## Homo sapiens Cytosolic Fe-S cluster assembly factor NUBP1 (NUBP1) (entries 1 to 266 of 533)

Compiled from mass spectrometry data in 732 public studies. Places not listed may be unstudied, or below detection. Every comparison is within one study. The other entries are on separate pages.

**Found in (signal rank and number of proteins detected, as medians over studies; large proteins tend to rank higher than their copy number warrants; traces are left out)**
- SK-MEL-2 cells [#680 of 6600 (1 study)]
- tonsil [#920 of 5000 (1 study)]
- HEK293A cells [#990 of 4400 (1 study)]
- jejunal enteroids [#1200 of 6700 (1 study)]
- NLF cells [#910 of 3600 (1 study)]
- cardiac organoids [#1100 of 5200 (2 studies, 840 to 1400)]
- aortic smooth muscle cells [#1100 of 5300 (1 study)]
- aortic endothelial cells [#1500 of 8600 (1 study)]
- brain endothelial cells [#1500 of 8500 (1 study)]
- lung endothelial cells [#1500 of 8500 (1 study)]
- kidney endothelial cells [#1600 of 8500 (1 study)]
- prostate tumor orthograft (Homo sapiens with Mus musculus) [#940 of 3000 (1 study)]
- liver endothelial cells [#1600 of 8400 (1 study)]
- cardiac endothelial cells [#1700 of 8400 (1 study)]
- chronic lymphocytic leukemia cells [#1100 of 3800 (3 studies, 1100 to 2000)]
- semen [#770 of 1800 (1 study)]
- lymphoma cell lines [#1700 of 9100 (1 study)]
- OPM-2 cells [#1700 of 8100 (1 study)]
- MD55A3 cells [#1600 of 7700 (1 study)]
- blood outgrowth endothelial cells [#1700 of 8300 (1 study)]
- HCT-15 cells [#1400 of 5900 (2 studies, 980 to 1900)]
- SNU-387 cells [#1500 of 6300 (2 studies, 1300 to 1700)]
- jejunal mucosa [#1500 of 6400 (1 study)]
- NBL-S cells [#1200 of 3900 (1 study)]
- H460 cells [#1600 of 6500 (1 study)]
- endothelial colony forming cells [#1800 of 8300 (1 study)]
- sperm [#1300 of 4000 (7 studies, 960 to 2300)]
- neural stem cells [#1900 of 8400 (2 studies, 1800 to 1900)]
- NCI-H660 cells [#2000 of 9500 (1 study)]
- leukemic stem/progenitor cells [#1800 of 7800 (1 study)]
- mesenchymal stem cells [#1800 of 7500 (1 study)]
- frontal lobe [#1100 of 3000 (1 study)]
- trophectoderm-like cells [#1900 of 8600 (1 study)]
- prostate cancer organoids [#1800 of 7100 (1 study)]
- stem cell-derived islets [#1400 of 4700 (1 study)]
- RPMI 8226 cells [#1500 of 4900 (1 study)]
- iPSC-derived microglia [#1500 of 4800 (4 studies, 720 to 4000)]
- iPSC-derived macrophages [#1800 of 7200 (2 studies, 1600 to 2000)]
- LP-1 cells [#1900 of 8100 (1 study)]
- SK-BR-3 cells [#1600 of 5600 (3 studies, 900 to 2400)]
- microglia [#1900 of 7200 (1 study)]
- Flp-In 293 cells [#1900 of 7700 (1 study)]
- iPSC-derived midbrain progenitor cells [#1800 of 6700 (1 study)]
- breast tumor [#1500 of 4900 (3 studies, 1100 to 3600)]
- HEK293 Flp-In cells [#2000 of 8400 (1 study)]
- Panc-1 cells [#1800 of 6600 (5 studies, 1600 to 2600)]
- exocrine pancreas [#1700 of 5800 (2 studies, 1400 to 2100)]
- HMy2.C1R cells [#2000 of 7700 (1 study)]
- BeWo b30 cells [#1400 of 4000 (1 study)]
- 1321N1 cells [#2400 of 11000 (1 study)]
- SCaBER cells [#1700 of 5400 (1 study)]
- H441 cells [#2000 of 7700 (2 studies, 1400 to 2700)]
- iPSC-derived cardiomyocytes [#1800 of 6100 (6 studies, 1400 to 3800)]
- mobilized peripheral blood CD34+ cells [#2100 of 8300 (1 study)]
- jejunal enterocytes [#1800 of 6200 (1 study)]
- SK-MEL-28 cells [#2000 of 7000 (2 studies, 1600 to 2300)]
- cerebral organoids [#2000 of 7200 (4 studies, 1700 to 4300)]
- LS174T cells [#1900 of 6000 (1 study)]
- A549 cells (Homo sapiens with Simian adenovirus Y25 with Severe acute respiratory syndrome coronavirus 2) [#1900 of 6400 (1 study)]
- CD34+ hematopoietic stem/progenitor cells [#2000 of 7000 (1 study)]
- AML blasts [#1800 of 5800 (2 studies, 960 to 2700)]
- iPSC-derived neurons [#2000 of 6800 (6 studies, 1600 to 3000)]
- neural progenitor cells [#2100 of 7300 (3 studies, 2100 to 4800)]
- A2780 cells [#1900 of 6100 (4 studies, 1100 to 2600)]
- telencephalic organoids [#1900 of 5900 (1 study)]
- prostate [#1700 of 4700 (2 studies, 1600 to 1800)]
- lung adenocarcinoma cells [#2100 of 7100 (2 studies, 2000 to 2200)]
- mature monocyte-derived dendritic cells [#1500 of 3800 (1 study)]
- mature monocyte-derived dendritic cells (Homo sapiens with human herpesvirus 2) [#1600 of 3800 (1 study)]
- MelJuSo cells [#1800 of 5000 (2 studies, 1600 to 2000)]
- bone marrow mesenchymal progenitor cells [#1500 of 3500 (1 study)]
- mature monocyte-derived dendritic cells (Homo sapiens with human herpesvirus 1) [#1600 of 3800 (1 study)]
- femoral artery [#1500 of 3600 (1 study)]
- HEK293T cells (Homo sapiens with Severe acute respiratory syndrome coronavirus 2) [#1800 of 5200 (1 study)]
- primary hepatocytes [#1900 of 5400 (2 studies, 1800 to 2000)]
- DU145 cells [#2000 of 6200 (2 studies, 1700 to 2300)]
- SK-MEL-147 cells [#2300 of 8000 (1 study)]
- AsPC-1 cells [#1900 of 5300 (2 studies, 1800 to 2000)]
- HepG2 cells [#2200 of 7000 (16 studies, middle half 1600 to 2700)]
- trophoblast stem cells [#1900 of 5200 (2 studies, 1500 to 2200)]
- LPS141 cells [#2100 of 6600 (1 study)]
- LS1034 cells [#2300 of 7900 (1 study)]
- SK-N-BE(2)-C cells [#1800 of 4700 (1 study)]
- monocyte-derived mature dendritic cells [#1700 of 3900 (1 study)]
- T cells [#1700 of 4200 (2 studies, 1100 to 2300)]
- low-grade serous ovarian carcinoma cell lines [#2000 of 5500 (1 study)]
- SK-OV-3 cells [#1700 of 3900 (3 studies, 940 to 3000)]
- monocyte-derived mature dendritic cells (Homo sapiens with Human alphaherpesvirus 2) [#1700 of 3900 (1 study)]
- H1299 cells [#2100 of 5900 (2 studies, 1900 to 2200)]
- bronchoalveolar lavage fluid [#1200 of 1800 (1 study)]
- SW480 and SW620 cells [#1600 of 3700 (1 study)]
- A549 cells (Homo sapiens with Influenza A virus) [#2000 of 5600 (3 studies, 1200 to 3100)]
- AML cells [#2100 of 5800 (4 studies, 1300 to 3400)]
- monocyte-derived mature dendritic cells (Homo sapiens with Human alphaherpesvirus 1) [#1700 of 3900 (1 study)]
- colorectal cancer organoids [#2200 of 6200 (3 studies, 1100 to 2800)]
- lung tumor [#2200 of 6600 (3 studies, 1500 to 4500)]
- A431 cells [#2500 of 7900 (3 studies, 1600 to 3500)]
- tear fluid [#1600 of 3100 (3 studies, 1300 to 2100)]
- HepAD38 cells [#1800 of 4400 (1 study)]
- LGG275 astrocytoma cells [#2000 of 5300 (1 study)]
- SiHa cells (Homo sapiens with Human papillomavirus type 16) [#1800 of 3900 (1 study)]
- A549-ACE2 cells (Homo sapiens with Severe acute respiratory syndrome-related coronavirus) [#2100 of 5700 (1 study)]
- MCF-7 cells [#2300 of 6400 (19 studies, middle half 2100 to 2700)]
- LNCaP cells [#2300 of 6600 (3 studies, 1900 to 2600)]
- iPSC-derived dopaminergic neurons [#2700 of 8800 (1 study)]
- CD4+CCR6+ T cells [#2000 of 5000 (1 study)]
- skin fibroblasts [#2100 of 5700 (3 studies, 1600 to 2700)]
- NCI-H1975 cells [#2500 of 7900 (1 study)]
- RC-K8 cells [#2500 of 7800 (1 study)]
- naive pluripotent stem cells [#1900 of 4300 (1 study)]
- medulloblastoma [#2400 of 7200 (1 study)]
- A375 cells [#2200 of 5900 (12 studies, middle half 1900 to 2400)]
- K029A cells [#2300 of 6300 (1 study)]
- OE33 cells [#2000 of 4600 (2 studies, 1400 to 2600)]
- neutrophils [#2100 of 5000 (1 study)]
- T47D cells [#2100 of 5200 (6 studies, 1400 to 3100)]
- pancreatic cancer cell lines [#1700 of 3500 (1 study)]
- AGS cells [#2100 of 5300 (3 studies, 2100 to 2600)]
- U-87 MG cells [#2600 of 7900 (2 studies)]
- JeKo-1 cells [#2200 of 5500 (1 study)]
- A431/CCKBR cells [#1800 of 3500 (1 study)]
- MV4-11 cells [#2400 of 6300 (6 studies, 2000 to 2600)]
- liver metastasis [#2500 of 7000 (1 study)]
- OCI-AML2 cells [#2200 of 5200 (2 studies, 1900 to 2500)]
- SW620 cells [#2400 of 6500 (3 studies, 2100 to 3700)]
- teratoma [#1700 of 3400 (1 study)]
- U2OS cells [#2400 of 6600 (13 studies, middle half 2100 to 3000)]
- monocyte-derived macrophages [#2300 of 5700 (5 studies, 1800 to 3000)]
- THP-1 cells [#2300 of 6100 (10 studies, middle half 2100 to 2800)]
- Ewing sarcoma xenograft tumors (Homo sapiens with Mus musculus) [#2200 of 5600 (1 study)]
- left ventricle [#2200 of 5600 (4 studies, 1800 to 2900)]
- cardiac microtissue [#1700 of 3300 (1 study)]
- HFFF-TERT fibroblasts (Homo sapiens with human cytomegalovirus) [#2300 of 5800 (1 study)]
- RPE1 cells [#2200 of 5100 (2 studies, 1900 to 2400)]
- HEK293 cells [#2400 of 6400 (35 studies, middle half 1600 to 3000)]
- LUHMES cells [#2100 of 4700 (2 studies, 1600 to 2600)]
- soleus muscle [#1800 of 3600 (1 study)]
- monocytes [#1800 of 3400 (2 studies, 1600 to 2000)]
- A549-ACE2 cells [#2300 of 5400 (2 studies, 2000 to 2500)]
- SU-DIPGXIII cells [#1600 of 2600 (1 study)]
- HAP1 cells [#2600 of 7000 (10 studies, middle half 2200 to 3000)]
- OECM-1 cells [#2500 of 6700 (1 study)]
- right atrium [#2200 of 5200 (2 studies, 2100 to 2400)]
- NT2-D1 cells [#2200 of 4800 (1 study)]
- peripheral blood mononuclear cells [#2400 of 5900 (3 studies, 1700 to 3100)]
- BE(2)-C cells [#2300 of 5400 (2 studies, 1800 to 2800)]
- cultured breast cell line [#2600 of 6900 (1 study)]
- CD8+ CAR-T cells [#2500 of 6400 (1 study)]
- mammary epithelial and breast cancer cell lines [#2000 of 4300 (1 study)]
- A549 cells (Homo sapiens with Influenza B virus) [#2300 of 5300 (1 study)]
- BJ-5ta cells [#2500 of 6400 (1 study)]
- K562 cells [#2400 of 6100 (14 studies, middle half 2000 to 3000)]
- pancreas [#2500 of 6300 (2 studies, 2100 to 2900)]
- memory T cells [#2300 of 5500 (1 study)]
- SH-SY5Y cells [#2700 of 7500 (10 studies, middle half 2400 to 3500)]
- GSC456 glioblastoma stem cells [#2600 of 7000 (1 study)]
- HCT116 cells [#2400 of 5700 (26 studies, middle half 2200 to 2800)]
- EBC-1 cells [#2200 of 5000 (2 studies, 1300 to 3200)]
- LX-2 cells [#2700 of 7300 (2 studies, 2400 to 3100)]
- lung microvascular endothelial cells [#2200 of 4600 (1 study)]
- OVCAR-8 cells [#2500 of 6300 (2 studies, 2000 to 3100)]
- A375R cells [#2400 of 5600 (1 study)]
- KMS-34 cells [#2200 of 4700 (1 study)]
- A549-ACE2 cells (Homo sapiens with Severe acute respiratory syndrome coronavirus 2) [#2400 of 5400 (2 studies, 2200 to 2500)]
- MCF7-TR cells [#1800 of 3100 (1 study)]
- iPSC-derived cortical neurons [#2400 of 5500 (2 studies, 1800 to 3000)]
- cervical squamous cell carcinoma cells [#2600 of 6300 (1 study)]
- peripheral blood leukocytes [#2100 of 4100 (1 study)]
- AC16 cells [#2600 of 6500 (2 studies, 2600 to 2700)]
- left atrium [#2400 of 5300 (1 study)]
- blood platelets [#2100 of 4100 (1 study)]
- granulosa cells [#2400 of 5200 (2 studies, 1700 to 3100)]
- SK-N-BE(2) cells [#2700 of 6600 (2 studies, 2200 to 3100)]
- HUVEC [#2800 of 7300 (4 studies, 1500 to 3600)]
- Caco-2 cells [#2400 of 5200 (5 studies, 2200 to 3600)]
- HT-1080 cells [#2700 of 6600 (4 studies, 1700 to 3800)]
- T-REx-293 cells [#2800 of 7100 (2 studies, 2100 to 3500)]
- IGROV1 cells [#2400 of 5200 (1 study)]
- HMEC-1 cells [#1900 of 3300 (1 study)]
- tumor [#2600 of 6200 (1 study)]
- BLM cells [#2900 of 7700 (1 study)]
- SW1990 cells [#2800 of 7000 (1 study)]
- double-positive cells [#2500 of 5800 (1 study)]
- naive T cells [#2500 of 5400 (1 study)]
- neural stem cell spheroids [#1700 of 2600 (1 study)]
- left ventricle myocardium [#1700 of 2700 (1 study)]
- prostate cancer cells [#3300 of 9600 (1 study)]
- EGI-1 cells [#2600 of 5800 (1 study)]
- U1 cells (Homo sapiens with Human immunodeficiency virus 1) [#2700 of 6400 (1 study)]
- OV81.2 cells [#2900 of 7200 (1 study)]
- induced pluripotent stem cells [#3000 of 7800 (12 studies, middle half 2000 to 4300)]
- synovial fibroblasts [#2600 of 6000 (1 study)]
- MM.1S cells [#2600 of 5600 (8 studies, middle half 1900 to 3000)]
- heart left ventricle [#2500 of 5500 (3 studies, 1600 to 2500)]
- bone marrow plasma cells [#1800 of 2800 (1 study)]
- macrophages [#2100 of 3900 (1 study)]
- liver [#2600 of 5600 (7 studies, 2300 to 3600)]
- platelets [#2000 of 3500 (3 studies, 2000 to 2500)]
- circulating osteoprogenitor cells [#1800 of 2900 (1 study)]
- HEK293T cells [#2700 of 6000 (28 studies, middle half 2100 to 3300)]
- QBI-293 cells [#2900 of 7000 (1 study)]
- BT40 cells [#2300 of 4600 (1 study)]
- SeAx cells [#2000 of 3500 (1 study)]
- synovial membrane [#2900 of 7000 (1 study)]
- HPNE cells [#2400 of 4900 (1 study)]
- activated CD4+ T cells [#2000 of 3400 (1 study)]
- 22Rv1 cells [#2500 of 5100 (3 studies, 1400 to 2800)]
- iPSC-derived retinal pigment epithelium [#3000 of 7600 (1 study)]
- ABC-1 cells [#2000 of 3300 (1 study)]
- lentoid bodies [#3300 of 8700 (1 study)]
- JHOC-5 cells [#2500 of 5100 (1 study)]
- lung [#2500 of 5300 (6 studies, 1000 to 4700)]
- Panc 10.05 cells [#2600 of 5500 (1 study)]
- Calu-3 cells (Homo sapiens with Severe acute respiratory syndrome coronavirus 2) [#3000 of 7400 (4 studies, 2400 to 3700)]
- SNU-423 cells [#2900 of 6600 (1 study)]
- iPSC-derived midbrain dopaminergic neurons [#2900 of 6800 (2 studies, 2000 to 3800)]
- colon mucosa [#2500 of 4900 (1 study)]
- brain microvascular endothelial cells [#2500 of 4900 (3 studies, 1400 to 3400)]
- BT-474 cells [#2800 of 6100 (3 studies, 2700 to 3600)]
- LN-229 cells [#1900 of 2900 (1 study)]
- A549 cells [#2900 of 6400 (21 studies, middle half 2100 to 3100)]
- induced regulatory T cells [#2100 of 3500 (1 study)]
- A549 cells (Homo sapiens with Severe acute respiratory syndrome coronavirus 2) [#2700 of 5500 (2 studies, 1900 to 3400)]
- DLD-1 cells [#2400 of 4600 (7 studies, 2000 to 4100)]
- pericytes (Homo sapiens with Severe acute respiratory syndrome coronavirus 2) [#2900 of 6500 (1 study)]
- 143B cells [#2400 of 4500 (1 study)]
- neurons [#2700 of 5800 (1 study)]
- ECRF24 cells [#2100 of 3300 (1 study)]
- Ishikawa cells [#2600 of 5400 (2 studies, 2200 to 3100)]
- ChiPS4 cells [#2200 of 3900 (1 study)]
- kidney organoids [#2200 of 3800 (2 studies, 1900 to 2600)]
- GAMG cells [#3000 of 7000 (2 studies, 3000 to 3100)]
- pericytes (Homo sapiens with Human immunodeficiency virus 1 with Severe acute respiratory syndrome coronavirus 2) [#2900 of 6500 (1 study)]
- SQ20B cells [#2100 of 3200 (1 study)]
- skeletal muscle [#2400 of 4400 (4 studies, 1700 to 3400)]
- HUVEC-CS cells [#2800 of 5900 (1 study)]
- mammary xenograft tumor (Homo sapiens with Mus musculus) [#3300 of 8100 (1 study)]
- pancreatic duct-like organoids [#2600 of 5200 (2 studies, 2600 to 2700)]
- OCI-AML5 cells [#2800 of 5900 (1 study)]
- NCI-H292 cells [#2800 of 6000 (1 study)]
- iPSC-derived cardiac cells [#3000 of 6800 (1 study)]
- SW480 cells [#3100 of 7200 (6 studies, 2100 to 3700)]
- thymus [#2000 of 3100 (1 study)]
- PC-3 cells [#3100 of 7200 (4 studies, 1900 to 3600)]
- HFFF-TERT fibroblasts (Homo sapiens with Human betaherpesvirus 5) [#3200 of 7800 (1 study)]
- SUM159PT cells [#2700 of 5500 (3 studies, 2400 to 3000)]
- iPS cells [#3100 of 7100 (2 studies, 2500 to 3800)]
- NCI-H2030 cells [#2900 of 6200 (1 study)]
- meibomian gland carcinoma cells [#2300 of 3800 (1 study)]
- articular chondrocytes [#3200 of 7200 (1 study)]
- MOLM-13 cells [#3200 of 7600 (2 studies, 3100 to 3400)]
- ovarian tumor [#3200 of 7300 (3 studies, 2500 to 3400)]
- SK-N-SH cells (Homo sapiens with Japanese encephalitis virus) [#2100 of 3200 (1 study)]
- PSN1 cells [#3500 of 8900 (1 study)]
- cancer-associated fibroblasts [#3100 of 6700 (2 studies)]
- SET-2 cells [#2900 of 5900 (1 study)]
- Burkitt lymphoma tumor [#2600 of 4900 (1 study)]
- cholangiocytes [#3200 of 7500 (1 study)]
- LM3 cells [#2700 of 5300 (1 study)]
- MDA-MB-231-LM2 cells [#2800 of 5600 (1 study)]
- SK-MEL-239 cells [#2600 of 4700 (1 study)]
- endothelial cells [#2500 of 4300 (1 study)]
- brain organoids (Homo sapiens with Oropouche virus) [#2700 of 5200 (1 study)]
- SD-1 cells [#2900 of 5700 (1 study)]
- iPSC-derived astrocytes (Homo sapiens with JC polyomavirus) [#3300 of 7600 (1 study)]
- AMO-1 cells [#2800 of 5300 (1 study)]